EMB3003 – Dihydrolipoyllysine-residue acetyltransferase component 5 of pyruvate dehydrogenase complex, chloroplastic in Arabidopsis thaliana

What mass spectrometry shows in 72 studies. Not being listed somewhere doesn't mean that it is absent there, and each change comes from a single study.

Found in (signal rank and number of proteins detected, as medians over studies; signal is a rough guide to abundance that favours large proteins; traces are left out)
• dry seed [rank 450 of 2800 (1 study)]
• seedling [rank 570 of 3800 (19 studies, middle half 500 to 750)]
• whole plant [rank 690 of 4600 (5 studies, 560 to 1300)]
• cell suspension culture [rank 710 of 4800 (1 study)]
• shoot [rank 700 of 4100 (6 studies, 160 to 830)]
• rosette [rank 600 of 2500 (5 studies, 400 to 880)]
• seed [rank 820 of 4600 (2 studies, 730 to 920)]
• seedling (Arabidopsis thaliana with Actinacidiphila cocklensis) [rank 610 of 2400 (1 study)]
• seedling (Arabidopsis thaliana with Actinacidiphila bryophytorum) [rank 630 of 2400 (1 study)]
• leaf [rank 660 of 2500 (15 studies, middle half 520 to 1100)]
• cultured cells [rank 960 of 3500 (3 studies, 720 to 1700)]
• leaf epidermis (Arabidopsis thaliana with Fusarium graminearum) [rank 980 of 3600 (1 study)]
• root [rank 1100 of 4800 (7 studies, 380 to 1700)]
• leaf epidermis [rank 1100 of 3700 (1 study)]
• mature pollen [rank 1300 of 3700 (1 study)]

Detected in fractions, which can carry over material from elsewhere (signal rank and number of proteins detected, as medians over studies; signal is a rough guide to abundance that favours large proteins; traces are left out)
• seed, monosomes [rank 160 of 6300 (1 study)]
• rosette, apoplast [rank 72 of 780 (1 study)]
• seed, polysomes [rank 230 of 5300 (1 study)]
• leaf, membranes [rank 170 of 2600 (1 study)]
• cotyledon, soluble fraction [rank 220 of 1800 (1 study)]
• leaf, chloroplasts [rank 220 of 1400 (1 study)]
• shoot, thylakoids [rank 330 of 2600 (1 study)]
• chloroplasts [rank 530 of 3700 (1 study)]
• root, plasma membrane [rank 650 of 4800 (1 study)]
• cell suspension culture, soluble fraction [rank 780 of 6000 (1 study)]
• inflorescence, nuclei-enriched extract [rank 740 of 3200 (1 study)]

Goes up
• YFP-AFP2 overexpression vs Col-0 wild type, in dry seeds of Arabidopsis thaliana: 1.6-fold (n=3)
• Cvi-0 vs Col-0, imbibed seeds, monosomal fraction, in seeds of Arabidopsis thaliana accession Cvi-0 vs seeds of Arabidopsis thaliana accession Col-0: 2.5-fold (n=3)
• Cvi-0 vs Col-0, imbibed seeds, polysomal fraction, in seeds of Arabidopsis thaliana accession Cvi-0 vs seeds of Arabidopsis thaliana accession Col-0: 4-fold (n=3)
• 72 h white light vs 0 h (etiolated), in whole seedlings of Arabidopsis thaliana Col-0 grown 3 days in the dark: 1.6-fold (n=3)
• 96 h white light vs 0 h (etiolated), in whole seedlings of Arabidopsis thaliana Col-0 grown 3 days in the dark: 1.8-fold (n=3)
• heat acclimation (37 °C, 4.5 h) vs control 22 °C, rof1 rof2 double mutant, in rof1 rof2 double mutant Arabidopsis thaliana seedlings: 3.8-fold (n=3)

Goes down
• combined high light and chilling stress (72 h) vs control conditions, in Col-0, in rosette leaves of Arabidopsis thaliana Col-0 plants: 2.1-fold (n=3)
• pNHP1 line vs wild type, in leaves of 28-day-old Arabidopsis thaliana plants: 1.6-fold (n=3)
• pNHP2 line vs wild type, in leaves of 28-day-old Arabidopsis thaliana plants: 1.5-fold (n=3)
• imbibed (48 h) vs freshly harvested seeds, polysomal fraction, in seeds of Arabidopsis thaliana accession Col-0: 5.7-fold (n=3)
• rof1 rof2 double mutant vs wild type, both at 22 °C, in rof1 rof2 double mutant Arabidopsis thaliana seedlings vs wild-type Arabidopsis thaliana seedlings: 2.7-fold (n=3)
• var1-1 mutant vs wild type, under cold stress at 12 °C, in whole Arabidopsis thaliana plants: 1.6-fold (n=3)
• nitrogen starvation vs control with nitrogen, in atg5 knockout, in Arabidopsis thaliana plants: 1.8-fold (n=4)
• nitrogen starvation vs control with nitrogen, in atg8 nine-gene mutant, in Arabidopsis thaliana plants: 1.7-fold (n=4)

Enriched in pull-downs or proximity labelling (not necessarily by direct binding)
• Tic22-TurboID vs no TurboID, Col-0, normal light, in streptavidin pull-downs of biotinylated proteins from leaves of Arabidopsis thaliana plants: 9-fold (n=3)
• Tic22-TurboID vs no TurboID, Col-0, high light, in streptavidin pull-downs of biotinylated proteins from leaves of Arabidopsis thaliana plants: 17-fold (n=3)
• CASP1-TurboID vs cytosolic TurboID, in streptavidin pull-downs from roots of Arabidopsis thaliana seedlings fed biotin: 5.9-fold (n=3)